## CAMPLR22A2D_LOCUS3046 Thioredoxin domain-containing protein in Triticum aestivum

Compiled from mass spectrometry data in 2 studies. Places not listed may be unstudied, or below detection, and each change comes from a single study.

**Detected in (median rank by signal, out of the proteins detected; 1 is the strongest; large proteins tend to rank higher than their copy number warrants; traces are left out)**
root [rank 1600 of 6100 (1 study)]
wheat flour [rank 1100 of 1900 (1 study)]
sourdough (microbial community with Triticum aestivum) [rank 1500 of 2500 (1 study)]